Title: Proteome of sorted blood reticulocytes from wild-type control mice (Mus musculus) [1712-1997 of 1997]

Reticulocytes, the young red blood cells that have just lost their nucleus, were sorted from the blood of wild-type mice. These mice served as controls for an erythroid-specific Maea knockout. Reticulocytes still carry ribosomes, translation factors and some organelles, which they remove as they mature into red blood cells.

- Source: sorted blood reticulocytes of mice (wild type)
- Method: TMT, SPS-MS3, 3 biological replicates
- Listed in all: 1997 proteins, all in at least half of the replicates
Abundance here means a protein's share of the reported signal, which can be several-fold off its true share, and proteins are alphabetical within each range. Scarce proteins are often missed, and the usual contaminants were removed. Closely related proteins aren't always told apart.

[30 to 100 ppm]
- Phosphatidylserine lipase ABHD16A (Abhd16a)
- Gamma-adducin (Add3)
- Acireductone dioxygenase (Adi1)
- Alpha-aminoadipic semialdehyde dehydrogenase (Aldh7a1)
- Anaphase-promoting complex subunit 2 (Anapc2)
- Rho guanine nucleotide exchange factor 12 (Arhgef12)
- Beta-arrestin-1 (Arrb1)
- Atlastin-1 (Atl1)
- Sodium/potassium-transporting ATPase subunit beta-2 (Atp1b2)
- Vesicle transport protein SEC20 (Bnip1)
- Cyclin-dependent kinase inhibitor 1B (Cdkn1b)
- Protein CIP2A (Cip2a)
- CDGSH iron-sulfur domain-containing protein 2 (Cisd2)
- Citron Rho-interacting kinase (Cit)
- CCR4-NOT transcription complex subunit 2 (Cnot2)
- Crmp1 protein (Crmp1)
- Quinone oxidoreductase-like protein 1 (Cryzl1)
- Cytochrome b-245 chaperone 1 (Cybc1)
- Disheveled-associated activator of morphogenesis 1 (Daam1)
- Acyl-CoA-binding protein (Dbi)
- mRNA-decapping enzyme 1A (Dcp1a)
- DENN domain-containing protein 10 (Dennd10)
- DENN domain-containing protein 4C (Dennd4c)
- Eukaryotic translation initiation factor 4E transporter (Eif4enif1)
- Echinoderm microtubule-associated protein-like 2 (Eml2)
- Endoplasmic reticulum aminopeptidase 1 (Erap1)
- Exosome complex component RRP45 (Exosc9)
- FHF complex subunit HOOK interacting protein 2A (Fhip2a)
- FAD synthase (Flad1)
- Glycine amidinotransferase, mitochondrial (Gatm)
- GDP-L-fucose synthase (Gfus)
- GMP reductase 2 (Gmpr2)
- Histone H1.4 (H1-4)
- E3 ubiquitin-protein ligase HERC2 (Herc2)
- High mobility group protein B1 (Hmgb1)
- Antiviral innate immune response effector IFIT1 (Ifit1)
- Junction-mediating and -regulatory protein (Jmy)
- Kinesin-like protein KIF2C (Kif2c)
- Lysophospholipid acyltransferase 5 (Lpcat3)
- Leucine-rich repeat flightless-interacting protein 2 (Lrrfip2)
- U6 snRNA-associated Sm-like protein LSm2 (Lsm2)
- Mitogen-activated protein kinase kinase kinase 20 (Map3k20)
- Mitogen-activated protein kinase 3 (Mapk3)
- Magnesium-dependent phosphatase 1 (Mdp1)
- Macrophage migration inhibitory factor (Mif)
- Unconventional myosin-Id (Myo1d)
- Beta-soluble NSF attachment protein (Napb)
- Ubiquitin-like protein NEDD8 (Nedd8)
- Sialidase-3 (Neu3)
- FMR1-interacting protein NUFIP2 (Nufip2)
- Succinyl-CoA:3-ketoacid coenzyme A transferase 1, mitochondrial (Oxct1)
- Phosphofurin acidic cluster sorting protein 2 (Pacs2)
- Polyadenylate-binding protein-interacting protein 1 (Paip1)
- Protein mono-ADP-ribosyltransferase PARP14 (Parp14)
- Lymphokine-activated killer T-cell-originated protein kinase (Pbk)
- Programmed cell death protein 6 (Pdcd6)
- 2',5'-phosphodiesterase 12 (Pde12)
- Piezo-type mechanosensitive ion channel component (Piezo1)
- Polyribonucleotide nucleotidyltransferase 1, mitochondrial (Pnpt1)
- Serine/threonine-protein phosphatase 2B catalytic subunit beta isoform (Ppp3cb)
- Tyrosine-protein phosphatase non-receptor type 12 (Ptpn12)
- Ras-related protein Rab-21 (Rab21)
- Ras-related protein Rab-22A (Rab22a)
- Ribosomal protein S6 kinase beta-2 (Rps6kb2)
- SHC-transforming protein 1 (Shc1)
- Solute carrier family 12 member 4 (Slc12a4)
- Structural maintenance of chromosomes protein 1A (Smc1a)
- Nonsense-mediated mRNA decay factor SMG7 (Smg7)
- Survival motor neuron protein (Smn1)
- SNARE-associated protein Snapin (Snapin)
- Sorbin and SH3 domain-containing protein 1 (Sorbs1)
- Serine/threonine-protein kinase 26 (Stk26)
- TGF-beta-activated kinase 1 and MAP3K7-binding protein 1 (Tab1)
- TBC1 domain family member 24 (Tbc1d24)
- TRAF-interacting protein with FHA domain-containing protein A (Tifa)
- Thioredoxin-related transmembrane protein 2 (Tmx2)
- Trafficking protein particle complex subunit 10 (Trappc10)
- Trafficking protein particle complex subunit 9 (Trappc9)
- E3 ubiquitin-protein ligase TRIM21 (Trim21)
- E3 ubiquitin-protein ligase TRIP12 (Trip12)
- Twinfilin-1 (Twf1)
- Thioredoxin domain-containing protein 5 (Txndc5)
- Ubiquitin-like modifier-activating enzyme 5 (Uba5)
- Ubiquitin-associated protein 2 (Ubap2)
- Ubiquitin carboxyl-terminal hydrolase 32 (Usp32)
- Vam6/Vps39-like protein (Vps39)
- Vacuolar protein sorting-associated protein 45 (Vps45)
- WD repeat domain phosphoinositide-interacting protein 4 (Wdr45)
- WD repeat domain phosphoinositide-interacting protein 1 (Wipi1)
- XIAP-associated factor 1 (Xaf1)
- Zinc finger FYVE domain-containing protein 1 (Zfyve1)

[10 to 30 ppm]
- BRISC complex subunit Abraxas 2 (Abraxas2)
- Acyl-CoA-binding domain-containing protein 6 (Acbd6)
- Cytosolic acyl coenzyme A thioester hydrolase (Acot7)
- Beta-actin-like protein 2 (Actbl2)
- ADP-ribosylhydrolase ARH3 (Adprs)
- Anaphase-promoting complex subunit 5 (Anapc5)
- Serine/threonine-protein phosphatase 6 regulatory ankyrin repeat subunit A (Ankrd28)
- Acidic leucine-rich nuclear phosphoprotein 32 family member E (Anp32e)
- AP-4 complex subunit epsilon-1 (Ap4e1)
- Apoptotic protease-activating factor 1 (Apaf1)
- Methylthioribulose-1-phosphate dehydratase (Apip)
- Apolipoprotein A-I (Apoa1)
- Brefeldin A-inhibited guanine nucleotide-exchange protein 2 (Arfgef2)
- Rho guanine nucleotide exchange factor 7 (Arhgef7)
- Sodium/potassium-transporting ATPase subunit beta-3 (Atp1b3)
- D-beta-hydroxybutyrate dehydrogenase, mitochondrial (Bdh1)
- Calumenin (Calu)
- Caspase-6 (Casp6)
- Caspase-9 (Casp9)
- CD44 antigen (Cd44)
- Cell division cycle protein 16 homolog (Cdc16)
- Ubiquitin-conjugating enzyme E2 R1 (Cdc34)
- Cyclin-dependent kinase 5 (Cdk5)
- Centrosome-associated protein CEP250 (Cep250)
- Cilia- and flagella-associated protein 36 (Cfap36)
- Calcium and integrin-binding protein 1 (Cib1)
- CAP-Gly domain-containing linker protein 1 (Clip1)
- CCR4-NOT transcription complex subunit 9 (Cnot9)
- Coatomer subunit beta' (Copb2)
- Carbamoyl-phosphate synthase [ammonia], mitochondrial (Cps1)
- Quinone oxidoreductase (Cryz)
- DENN domain-containing protein 1A (Dennd1a)
- ATP-dependent RNA helicase DHX15 (Dhx15)
- DnaJ homolog subfamily A member 3, mitochondrial (Dnaja3)
- DnaJ homolog subfamily B member 11 (Dnajb11)
- DnaJ homolog subfamily C member 9 (Dnajc9)
- Deoxyhypusine hydroxylase (Dohh)
- Diphthine methyltransferase (Dph7)
- Delta(3,5)-Delta(2,4)-dienoyl-CoA isomerase, mitochondrial (Ech1)
- Eukaryotic elongation factor 2 kinase (Eef2k)
- EARP and GARP complex-interacting protein 1 (Eipr1)
- Zinc phosphodiesterase ELAC protein 2 (Elac2)
- Ectopic P granules protein 5 homolog (Epg5)
- Exosome complex component RRP4 (Exosc2)
- 40-kDa huntingtin-associated protein (F8a1)
- Protein FAM151B (Fam151b)
- F-box only protein 42 (Fbxo42)
- Polyphosphoinositide phosphatase (Fig4)
- Glutamine amidotransferase-like class 1 domain-containing protein 3, mitochondrial (Gatd3)
- Gamma-glutamylaminecyclotransferase (Ggact)
- Glucose-induced degradation protein 8 homolog (Gid8)
- DNA replication complex GINS protein PSF2 (Gins2)
- DNA replication complex GINS protein PSF3 (Gins3)
- DNA replication complex GINS protein SLD5 (Gins4)
- Interferon-induced very large GTPase 1 (Gvin1)
- Polyamine deacetylase HDAC10 (Hdac10)
- DNA helicase B (Helb)
- Hemogen (Hemgn)
- Heterogeneous nuclear ribonucleoprotein H2 (Hnrnph2)
- Hyccin (Hycc1)
- Isocitrate dehydrogenase (Idh3b)
- Bifunctional peptidase and (3S)-lysyl hydroxylase Jmjd7 (Jmjd7)
- Far upstream element-binding protein 2 (Khsrp)
- Kynurenine--oxoglutarate transaminase 1 (Kyat1)
- Lysophosphatidylcholine acyltransferase 1 (Lpcat1)
- U6 snRNA-associated Sm-like protein LSm8 (Lsm8)
- Tyrosine-protein kinase Lyn (Lyn)
- Protein LZIC (Lzic)
- Matrilin-1 (Matn1)
- LRP chaperone MESD (Mesd)
- eEF1A lysine and N-terminal methyltransferase (Mettl13)
- Mitochondrial fission factor (Mff)
- Mannose-6-phosphate isomerase (Mpi)
- MAGUK p55 subfamily member 7 (Mpp7)
- Protein misato homolog 1 (Msto1)
- Myotubularin-related protein 12 (Mtmr12)
- NADH-ubiquinone oxidoreductase chain 4 (Mtnd4)
- E3 ubiquitin-protein ligase MYCBP2 (Mycbp2)
- Myosin light chain kinase 3 (Mylk3)
- N-alpha-acetyltransferase 40 (Naa40)
- NAD(P)H-hydrate epimerase (Naxe)
- Neuroblastoma-amplified sequence (Nbas)
- Nuclear cap-binding protein subunit 2 (Ncbp2)
- SH2/SH3 adapter protein Nck1 (Nck1)
- NADH dehydrogenase [ubiquinone] 1 beta subcomplex subunit 6 (Ndufb6)
- Peptide-N(4)-(N-acetyl-beta-glucosaminyl)asparagine amidase (Ngly1)
- Notchless protein homolog 1 (Nle1)
- Nucleophosmin (Npm1)
- 7-methylguanosine phosphate-specific 5'-nucleotidase (Nt5c3b)
- Cytosolic Fe-S cluster assembly factor NUBP2 (Nubp2)
- NAD-capped RNA hydrolase NUDT12 (Nudt12)
- Nuclear pore complex protein Nup214 (Nup214)
- Oxysterol-binding protein-related protein 1 (Osbpl1a)
- Ubiquitin thioesterase otulin (Otulin)
- Poly(ADP-ribose) glycohydrolase (Parg)
- Xaa-Pro dipeptidase (Pepd)
- Phosphorylated adapter RNA export protein (Phax)
- Phosphoethanolamine/phosphocholine phosphatase (Phospho1)
- 5-phosphohydroxy-L-lysine phospho-lyase (Phykpl)
- E3 SUMO-protein ligase PIAS2 (Pias2)
- Phosphatidylinositol 5-phosphate 4-kinase type-2 beta (Pip4k2b)
- Phosphatidylinositol 4-phosphate 5-kinase type-1 alpha (Pip5k1a)
- Serine/threonine-protein kinase N2 (Pkn2)
- Pyridoxal phosphate homeostasis protein (Plpbp)
- Phosphopantothenate--cysteine ligase (Ppcs)
- Serine/threonine-protein phosphatase 2A 55 kDa regulatory subunit B alpha isoform (Ppp2r2a)
- Serine/threonine-protein phosphatase 2A 56 kDa regulatory subunit epsilon isoform (Ppp2r5e)
- Peroxiredoxin-5, mitochondrial (Prdx5)
- Proteasome assembly chaperone 2 (Psmg2)
- Prostaglandin reductase 1 (Ptgr1)
- Receptor-type tyrosine-protein phosphatase alpha (Ptpra)
- Glycogen phosphorylase, brain form (Pygb)
- Glycogen phosphorylase, liver form (Pygl)
- Protein IL-40 (Q9CX63)
- Ras-related protein Rab-2A (Rab2a)
- Ras-related protein Rab-43 (Rab43)
- Ral GTPase-activating protein subunit alpha-1 (Ralgapa1)
- Ras association (RalGDS/AF-6) and pleckstrin homology domains 1 (Raph1)
- Ribokinase (Rbks)
- RNA-binding protein 8A (Rbm8a)
- Receptor expression-enhancing protein 6 (Reep6)
- Rapamycin-insensitive companion of mTOR (Rictor)
- RAD50-interacting protein 1 (Rint1)
- Receptor-interacting serine/threonine-protein kinase 1 (Ripk1)
- Receptor-interacting serine/threonine-protein kinase 3 (Ripk3)
- Dolichyl-diphosphooligosaccharide--protein glycosyltransferase subunit 2 (Rpn2)
- Sacsin (Sacs)
- Nucleoporin SEH1 (Seh1l)
- Septin-1 (Septin1)
- Protein SET (Set)
- Natural resistance-associated macrophage protein 2 (Slc11a2)
- Electrogenic aspartate/glutamate antiporter SLC25A13, mitochondrial (Slc25a13)
- Sorting nexin-9 (Snx9)
- Signal peptide peptidase-like 2A (Sppl2a)
- SRSF protein kinase 1 (Srpk1)
- Serine/arginine-rich splicing factor 1 (Srsf1)
- Serine/threonine-protein kinase 38-like (Stk38l)
- STE20/SPS1-related proline-alanine-rich protein kinase (Stk39)
- Striatin-interacting protein 1 (Strip1)
- Syntaxin-8 (Stx8)
- Transcription elongation factor SPT5 (Supt5h)
- Transmembrane anterior posterior transformation protein 1 (Tapt1)
- Serine/threonine-protein kinase TBK1 (Tbk1)
- Transforming growth factor-beta receptor-associated protein 1 (Tgfbrap1)
- Nucleolysin TIAR (Tial1)
- Transmembrane emp24 domain-containing protein 5 (Tmed5)
- Transmembrane emp24 domain-containing protein 9 (Tmed9)
- Tumor necrosis factor receptor superfamily member 14 (Tnfrsf14)
- Non-specific protein-tyrosine kinase (Tnk2)
- Transportin-2 (Tnpo2)
- Mitochondrial import receptor subunit TOM22 homolog (Tomm22)
- Tripeptidyl-peptidase 1 (Tpp1)
- Trafficking protein particle complex subunit 3 (Trappc3)
- Alpha-taxilin (Txlna)
- Upstream-binding protein 1 (Ubp1)
- UHRF1 (ICBP90)-binding protein 1 (Uhrf1bp1)
- Vimentin (Vim)
- Spermatogenesis-defective protein 39 homolog (Vipas39)
- Vacuolar protein sorting-associated protein 16 homolog (Vps16)
- WD repeat and HMG-box DNA-binding protein 1 (Wdhd1)
- WD repeat-containing protein 55 (Wdr55)
- WD repeat-containing protein 81 (Wdr81)
- WD repeat-containing protein 91 (Wdr91)
- NEDD4-like E3 ubiquitin-protein ligase WWP2 (Wwp2)
- Endoplasmic reticulum membrane adapter protein XK (Xk)
- AN1-type zinc finger protein 2B (Zfand2b)
- Zinc finger protein 292 (Zfp292)
- Zinc-regulated GTPase metalloprotein activator 1 (Zng1)
- Zinc finger protein ZPR1 (Zpr1)

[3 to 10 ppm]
- Multidrug resistance-associated protein 1 (Abcc1)
- ATP-binding cassette sub-family C member 5 (Abcc5)
- Acyl-coenzyme A thioesterase 11 (Acot11)
- Coiled-coil and C2 domain-containing protein 1B (Cc2d1b)
- Calcineurin B homologous protein 1 (Chp1)
- Metal transporter CNNM2 (Cnnm2)
- Peroxisomal carnitine O-octanoyltransferase (Crot)
- Cytoplasmic FMR1-interacting protein 2 (Cyfip2)
- DDB1- and CUL4-associated factor 11 (Dcaf11)
- DnaJ homolog subfamily C member 10 (Dnajc10)
- tRNA-dihydrouridine(20) synthase [NAD(P)+]-like (Dus2)
- Molybdopterin molybdenumtransferase (Gphn)
- Nuclear factor 1 B-type (Nfib)
- Nucleoside diphosphate kinase A (Nme1)
- Nuclear pore complex protein Nup98-Nup96 (Nup98)
- Protein phosphatase 1F (Ppm1f)
- Proteasome subunit beta type-9 (Psmb9)
- Ras-related protein Rab-8B (Rab8b)
- Secernin-2 (Scrn2)
- Type 2 lactosamine alpha-2,3-sialyltransferase (St3gal6)
- Syntaxin-binding protein 5 (Stxbp5)
- Sushi domain-containing protein 2 (Susd2)
- Tudor domain-containing protein 3 (Tdrd3)
- Mechanosensitive cation channel TMEM63A (Tmem63a)
- WD repeat-containing protein 7 (Wdr7)
- 3'-5' RNA helicase YTHDC2 (Ythdc2)